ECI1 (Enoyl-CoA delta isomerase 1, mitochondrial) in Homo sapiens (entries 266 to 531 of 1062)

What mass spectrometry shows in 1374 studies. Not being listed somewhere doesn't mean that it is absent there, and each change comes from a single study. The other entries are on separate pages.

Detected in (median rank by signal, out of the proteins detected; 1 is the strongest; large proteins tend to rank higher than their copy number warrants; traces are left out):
• pancreatic stellate cells	#950 of 4200 (1 study)
• NUGC cells	#700 of 2200 (1 study)
• A549-hACE2 cells	#1200 of 6700 (1 study)
• cerebral organoids	#1100 of 5400 (9 studies, middle half 920 to 1300)
• UPMD2 cells	#840 of 3200 (1 study)
• BT-20 cells	#1200 of 6000 (2 studies, 740 to 1600)
• HGEK-16 gingival keratinocytes (Homo sapiens with Aggregatibacter aphrophilus)	#860 of 3300 (1 study)
• SaOS-2 cells	#1100 of 5400 (2 studies, 610 to 1600)
• MD55A3 cells	#1300 of 7700 (1 study)
• iPSC-derived macrophages	#1000 of 4500 (4 studies, 880 to 1500)
• T-REx-293 cells	#1300 of 7100 (2 studies, 690 to 1900)
• iPSC-derived neurons	#1200 of 6800 (6 studies, 840 to 3900)
• Expi293F cells	#890 of 3400 (1 study)
• N/TERT-1 keratinocytes	#1300 of 6900 (1 study)
• SeAx cells	#900 of 3500 (1 study)
• SW1710 cells	#770 of 2500 (1 study)
• HCT116 cells	#1100 of 5300 (33 studies, middle half 810 to 1300)
• valve interstitial cells	#1300 of 7600 (1 study)
• colon organoids	#890 of 3300 (3 studies, 890 to 1300)
• B-ALL cells	#660 of 1800 (1 study)
• DLD-1 cells	#1100 of 4600 (7 studies, 440 to 2700)
• A549-hACE2 cells (Homo sapiens with Severe acute respiratory syndrome coronavirus 2)	#1300 of 6700 (1 study)
• imBMEP-A cells	#920 of 3500 (1 study)
• cholangiocytes	#1300 of 7500 (1 study)
• breast	#1000 of 4200 (4 studies, 800 to 2000)
• ReN-derived astrocytes	#750 of 2300 (1 study)
• ML-2 cells	#1200 of 5800 (1 study)
• MAST109 cells	#1500 of 8700 (1 study)
• skin organoid epidermis	#1300 of 7100 (1 study)
• fibroblasts	#1200 of 5700 (6 studies, 1000 to 4300)
• Caki-2 cells	#720 of 2100 (2 studies, 340 to 1100)
• small intestine epithelium	#470 of 890 (1 study)
• MM.1S cells	#1200 of 5600 (8 studies, middle half 560 to 1500)
• iPSC-derived podocytes	#920 of 3400 (1 study)
• MV4-11 cells	#1300 of 6300 (6 studies, 390 to 1700)
• A549 cells	#1300 of 6300 (27 studies, middle half 990 to 1600)
• colon submucosa/wall	#880 of 3000 (1 study)
• KCNR cells	#1500 of 8700 (1 study)
• AC16 cells	#1300 of 6500 (2 studies, 640 to 1900)
• dermis	#810 of 2500 (2 studies, 790 to 830)
• OVSAHO cells	#1100 of 5000 (1 study)
• glioblastoma stem cells	#880 of 2900 (2 studies, 520 to 1200)
• trigeminal ganglion	#770 of 2300 (1 study)
• MDA-MB-468 cells	#1200 of 5600 (5 studies, 790 to 2000)
• 293T cells (Homo sapiens with Severe acute respiratory syndrome coronavirus 2)	#1400 of 7600 (1 study)
• Huh1 cells	#1200 of 5900 (2 studies, 700 to 1800)
• NCI-H23 cells	#1300 of 6100 (2 studies, 970 to 1600)
• Capan-2 cells	#800 of 2400 (3 studies, 190 to 1200)
• pelvis	#1200 of 5400 (1 study)
• prostate tumor xenograft	#640 of 1500 (1 study)
• ACH-3P cells	#840 of 2600 (1 study)
• OSU-CLL cells	#480 of 840 (1 study)
• BEAS-2B cells	#1200 of 5100 (2 studies, 1100 to 1300)
• HaCaT cells	#940 of 3200 (8 studies, middle half 750 to 1100)
• ileum	#990 of 3500 (1 study)
• Caco-2 cells (Homo sapiens with Severe acute respiratory syndrome coronavirus 2)	#1200 of 5100 (4 studies, 1000 to 1500)
• giant cell tumor of bone cells	#1400 of 7000 (1 study)
• iPSC-derived endothelial cells	#1400 of 6700 (1 study)
• pancreatic tumor	#1200 of 5100 (4 studies, 870 to 1400)
• CD4+CCR6+ T cells	#1200 of 5000 (1 study)
• VCaP cells	#1300 of 6300 (2 studies, 1300 to 1400)
• ovary	#1000 of 3600 (2 studies, 550 to 1500)
• intestinal epithelial cell monolayers	#1200 of 5500 (1 study)
• intervertebral disc (Homo sapiens with Mycobacterium tuberculosis)	#630 of 1400 (1 study)
• HPAC cells	#830 of 2400 (3 studies, 660 to 1500)
• PANC-1 and stellate cell co-culture	#790 of 2200 (1 study)
• bone marrow mesenchymal stromal cells	#1200 of 4800 (2 studies, 640 to 1700)
• CD8+ CAR-T cells	#1400 of 6400 (1 study)
• SW1990 cells	#1400 of 7000 (1 study)
• neural progenitor cells	#1300 of 5700 (5 studies, 530 to 1400)
• oocytes	#750 of 1900 (1 study)
• bone marrow reticulocytes	#720 of 1700 (1 study)
• induced pluripotent stem cells	#1400 of 7000 (20 studies, middle half 1300 to 2100)
• cerebellum	#1100 of 3700 (5 studies, 640 to 1800)
• ChiPS4 cells	#1100 of 3900 (1 study)
• bronchoalveolar lavage fluid	#1200 of 4600 (1 study)
• LM3 cells	#1300 of 5300 (1 study)
• astrocytes (Homo sapiens with Human immunodeficiency virus 1 with Severe acute respiratory syndrome coronavirus 2)	#1300 of 5600 (1 study)
• lung airway cells	#670 of 1500 (1 study)
• PLB-985 cells	#1300 of 5900 (1 study)
• KG-1 cells	#1300 of 6000 (1 study)
• SCC-25 cells	#990 of 3300 (1 study)
• monocyte-derived macrophages	#1200 of 5000 (8 studies, middle half 900 to 1400)
• epidermis of skin equivalent	#1100 of 3700 (1 study)
• bladder cancer cell lines	#1200 of 4900 (1 study)
• tonsil	#1200 of 5000 (1 study)
• MCF7-TR cells	#620 of 1300 (1 study)
• pericytes (Homo sapiens with Severe acute respiratory syndrome coronavirus 2)	#1400 of 6500 (1 study)
• U2OS cells	#1200 of 4800 (20 studies, middle half 910 to 2100)
• pericytes (Homo sapiens with Human immunodeficiency virus 1 with Severe acute respiratory syndrome coronavirus 2)	#1400 of 6500 (1 study)
• thoracic aorta	#1500 of 6800 (1 study)
• BLM cells	#1500 of 7700 (1 study)
• subcutaneous adipose tissue	#980 of 3100 (4 studies, 690 to 1400)
• telencephalic organoids	#1400 of 5900 (1 study)
• astrocytes (Homo sapiens with Severe acute respiratory syndrome coronavirus 2)	#1300 of 5600 (1 study)
• mature monocyte-derived dendritic cells (Homo sapiens with human herpesvirus 1)	#1100 of 3800 (1 study)
• 1321N1 cells	#1800 of 11000 (1 study)
• SNU-387 cells	#1400 of 6300 (2 studies, 940 to 1900)
• skin-derived mast cells	#1100 of 4100 (1 study)
• PC-3 cells	#1400 of 5800 (10 studies, middle half 1100 to 1500)
• dental pulp	#530 of 870 (1 study)
• SF188 cells	#940 of 2800 (1 study)
• HMEC-1 cells	#1000 of 3300 (1 study)
• U-87 MG cells	#1500 of 7400 (3 studies, 1200 to 1900)
• THP-1 cells	#1200 of 4800 (16 studies, middle half 1000 to 1400)
• esophagus	#1100 of 3400 (5 studies, 780 to 1400)
• ME-1 cells	#1400 of 5800 (1 study)
• enteroids	#1400 of 6300 (1 study)
• pancreatic tumor epithelium	#1000 of 3200 (1 study)
• IGROV1 cells	#1300 of 5200 (1 study)
• mature monocyte-derived dendritic cells	#1100 of 3800 (1 study)
• monocyte-derived mature dendritic cells	#1100 of 3900 (1 study)
• SH-SY5Y cells	#1600 of 7500 (13 studies, middle half 1200 to 3800)
• DKFZ-BT66 cells	#1400 of 5700 (1 study)
• cultured breast cell line	#1500 of 6900 (1 study)
• Patu-T cells	#960 of 2800 (1 study)
• HSC-6 cells	#1000 of 3200 (1 study)
• cortical organoids	#1300 of 4900 (4 studies, 380 to 2300)
• PeTa cells	#1100 of 3700 (1 study)
• skin fibroblasts	#1200 of 4400 (7 studies, 930 to 2000)
• keratinocytes	#1200 of 4100 (6 studies, 910 to 2800)
• CuFi-5 cells	#1100 of 3700 (1 study)
• iPSC-derived cardiomyocyte differentiation culture	#1200 of 4400 (1 study)
• RMG-1 cells	#940 of 2500 (1 study)
• neural stem cell spheroids	#960 of 2600 (1 study)
• visceral adipose tissue	#890 of 2300 (3 studies, 700 to 1000)
• Mast97 cells	#1800 of 8700 (1 study)
• MUTZ-3 cells	#1200 of 4200 (1 study)
• SD-1 cells	#1400 of 5700 (1 study)
• SCaBER cells	#1400 of 5400 (1 study)
• brain	#1300 of 4900 (4 studies, 1200 to 1600)
• lung	#1000 of 3100 (11 studies, middle half 830 to 1400)
• H292 cells	#770 of 1700 (1 study)
• SCC13 cells	#1200 of 4400 (1 study)
• tumor pericytes	#1400 of 5600 (1 study)
• skull	#1200 of 4200 (2 studies, 1200 to 1300)
• articular chondrocytes	#1600 of 7200 (1 study)
• bone marrow leukemic blasts	#880 of 2200 (1 study)
• monocyte-derived mature dendritic cells (Homo sapiens with Human alphaherpesvirus 2)	#1200 of 3900 (1 study)
• amniotic fluid cells	#890 of 2200 (2 studies, 820 to 960)
• mitral valve	#1000 of 3000 (1 study)
• monocyte-derived mature dendritic cells (Homo sapiens with Human alphaherpesvirus 1)	#1200 of 3900 (1 study)
• H226 cells	#1100 of 3100 (1 study)
• NCI-H1975 cells	#1400 of 5500 (2 studies, 1200 to 1600)
• DKFZ-BT40 cells	#1400 of 5600 (1 study)
• hematopoietic stem cells	#1100 of 3500 (1 study)
• PL-21 cells	#1500 of 5700 (1 study)
• mature monocyte-derived dendritic cells (Homo sapiens with human herpesvirus 2)	#1200 of 3800 (1 study)
• DU145 cells	#1500 of 6200 (2 studies, 1400 to 1700)
• LX-2 cells	#1600 of 7300 (2 studies, 1300 to 2000)
• KYSE-270 cells	#1800 of 8300 (1 study)
• SK-MEL-2 cells	#1600 of 6600 (1 study)
• MEG-01 cells	#1700 of 7300 (2 studies, 1300 to 2000)
• HUVEC-CS cells	#1500 of 5900 (1 study)
• iPSC-derived myoblasts	#1500 of 5700 (1 study)
• EBC-1 cells	#1400 of 5000 (2 studies, 1300 to 1500)
• ERα-CALUX cells	#1300 of 4700 (1 study)
• SUM159PT cells	#1500 of 5600 (5 studies, 1300 to 3800)
• MDA-MB-436 cells	#790 of 1600 (1 study)
• vertebra	#1500 of 5700 (1 study)
• HMC3 cells	#1800 of 8100 (2 studies, 1400 to 2100)
• astrocytes	#1300 of 4000 (3 studies, 1200 to 1400)
• A-498 cells	#1500 of 5300 (2 studies, 1100 to 1800)
• Ishikawa cells	#1500 of 5400 (2 studies, 750 to 2200)
• SK-N-BE(2) cells (Homo sapiens with Human alphaherpesvirus 3)	#1500 of 5600 (1 study)
• induced regulatory T cells	#1200 of 3500 (1 study)
• endothelial colony forming cells	#1800 of 8300 (1 study)
• MFM223 and MDA-MB-231 cells	#1700 of 6900 (1 study)
• Hs 766T cells	#1000 of 2400 (2 studies, 900 to 1100)
• EA.hy926 cells	#1800 of 7900 (2 studies, 1600 to 2000)
• peripheral blood leukocytes	#1300 of 4100 (1 study)
• surgical drain fluid	#840 of 1700 (1 study)
• myospheres	#1000 of 2500 (1 study)
• A549-ACE2 cells (Homo sapiens with Severe acute respiratory syndrome-related coronavirus)	#1500 of 5700 (1 study)
• SU.86.86 cells	#1800 of 7900 (1 study)
• MKN45 cells	#1000 of 2400 (1 study)
• BJ fibroblasts	#1000 of 2500 (1 study)
• HPAF-II cells	#1100 of 2700 (3 studies, 410 to 1300)
• MCF7 and T47D cells	#1800 of 7400 (1 study)
• LNCaP AI cells	#1700 of 6700 (1 study)
• intervertebral disc	#770 of 1400 (1 study)
• A549-ACE2 cells (Homo sapiens with Severe acute respiratory syndrome coronavirus 2)	#1600 of 5700 (3 studies, 1100 to 2800)
• cerebral cortex	#1500 of 5500 (4 studies, 1200 to 3100)
• glioblastoma cells	#1700 of 6400 (5 studies, 930 to 3700)
• CD8+ T cell clones	#1100 of 2800 (1 study)
• cytotrophoblast progenitor cells	#1100 of 2900 (1 study)
• cardiac endothelial cells	#1900 of 8400 (1 study)
• lung alveoli	#860 of 1700 (1 study)
• glioblastoma primary cells	#1200 of 3200 (1 study)
• CD8+ T cells	#1100 of 2800 (2 studies, 520 to 1700)
• SNU-C5 cells (Homo sapiens with Escherichia coli)	#2000 of 9100 (1 study)
• B cells	#1500 of 4900 (2 studies, 900 to 2000)
• meninges	#1100 of 2800 (2 studies, 780 to 1400)
• SK-MEL-147 cells	#1900 of 8000 (1 study)
• MOLM-13 cells	#1500 of 4800 (4 studies, 1000 to 1600)
• high-grade glioma	#1200 of 3500 (2 studies, 1100 to 1400)
• Huh7 cells (Homo sapiens with Severe acute respiratory syndrome coronavirus 2)	#1600 of 5900 (2 studies, 1300 to 1900)
• double-positive cells	#1600 of 5800 (1 study)
• A431/CCKBR cells	#1300 of 3500 (1 study)
• OMM2.3 cells	#1200 of 3300 (1 study)
• CD34+ bone marrow cells	#1400 of 4100 (1 study)
• A549-ACE2 cells	#1600 of 5700 (3 studies, 1100 to 2800)
• GP2d cells	#1700 of 6200 (1 study)
• oral squamous cell carcinoma tissue	#880 of 1700 (1 study)
• epithelium overlying fibroblastic foci	#1100 of 2500 (1 study)
• microglia	#1800 of 7200 (1 study)
• MIA PaCa-2 cells	#1500 of 5100 (11 studies, middle half 1400 to 1700)
• iPSC-derived astrocytes (Homo sapiens with JC polyomavirus)	#1900 of 7600 (1 study)
• alveolar type 2 epithelial cells	#1100 of 2600 (1 study)
• H1688 cells	#1000 of 2200 (1 study)
• WaGa cells (Homo sapiens with Merkel cell polyomavirus)	#1400 of 4200 (1 study)
• RD cells	#1900 of 7700 (2 studies, 1400 to 2400)
• JeKo-1 cells	#1600 of 5500 (1 study)
• paraganglioma	#1300 of 3500 (1 study)
• head and neck squamous cell carcinoma tumor	#2100 of 9200 (1 study)
• neutrophils	#1200 of 3200 (3 studies, 1100 to 1600)
• cancer-associated fibroblasts	#1800 of 6700 (2 studies, 950 to 2600)
• appendix	#980 of 2000 (1 study)
• VM-Cub-1 cells	#1100 of 2400 (1 study)
• liver endothelial cells	#2000 of 8400 (1 study)
• UT-7 cells	#1700 of 5900 (1 study)
• A549 cells (Homo sapiens with Human adenovirus C serotype 5)	#1700 of 5600 (1 study)
• umbilical vein endothelial cells	#1600 of 5400 (5 studies, 640 to 4100)
• gingival fibroblasts (Homo sapiens with Human alphaherpesvirus 1)	#1600 of 5200 (1 study)
• Hs 578T cells	#1700 of 5600 (2 studies, 1600 to 1700)
• MEL202 R625G-DEG cells	#2000 of 7900 (1 study)
• 143B cells	#1500 of 4500 (1 study)
• LPS141 cells	#1800 of 6600 (1 study)
• hESC-derived organoids	#1900 of 7200 (1 study)
• A375R cells	#1700 of 5600 (1 study)
• bone marrow mesenchymal stem cells	#1400 of 4000 (3 studies, 550 to 2500)
• monocytes	#1200 of 3000 (3 studies, 1100 to 1700)
• SKM-1 cells	#1700 of 6000 (1 study)
• T24 cells	#1800 of 6400 (2 studies, 1700 to 1900)
• LNCaP-abl cells	#970 of 1900 (1 study)
• T cells	#1300 of 3300 (4 studies, 970 to 1900)
• CHLA-266 cells	#1200 of 2700 (1 study)
• pluripotent stem cell-derived neurons	#1400 of 4100 (1 study)
• HFF-1 cells (Homo sapiens with Human betaherpesvirus 5)	#1600 of 5100 (1 study)
• melanoma tumor	#1200 of 2700 (1 study)
• H1975 cells	#1200 of 3000 (1 study)
• myotubes	#1100 of 2500 (3 studies, 940 to 1300)
• substantia nigra	#1600 of 5200 (1 study)
• olfactory neuroepithelial cells	#1200 of 2900 (1 study)
• HCA2 fibroblasts	#1000 of 2000 (1 study)
• A375 cells	#1800 of 5900 (12 studies, middle half 1100 to 2500)
• HFF-1 cells	#1600 of 4700 (4 studies, 1400 to 1600)
• SET-2 cells	#1800 of 5900 (1 study)
• OCI-AML5 cells	#1700 of 5900 (1 study)
• differentiated neurons	#1300 of 3200 (1 study)
• 786-O cells	#1100 of 2200 (1 study)
• frontal cortex	#1500 of 4100 (3 studies, 1500 to 1900)
• iPSC-derived retinal pigment epithelium	#2000 of 7600 (1 study)
• PL45 cells	#1100 of 2500 (1 study)
• kidney endothelial cells	#2100 of 8500 (1 study)
• naive B cells	#1300 of 3300 (2 studies, 1200 to 1400)
• blood outgrowth endothelial cells	#2100 of 8300 (1 study)
• Ramos cells	#1600 of 4500 (5 studies, 1300 to 3000)
• pelvis bone marrow	#1700 of 5500 (1 study)
• SNU-C5 cells	#2100 of 8000 (1 study)
• CaOV3 cells	#1700 of 5000 (1 study)
• KM12 cells	#1700 of 5500 (2 studies)
• cortical plate	#1200 of 2600 (1 study)
• SK-N-SH cells	#1300 of 3300 (1 study)
• mesangial cells	#1900 of 6800 (1 study)
• lung endothelial cells	#2200 of 8500 (1 study)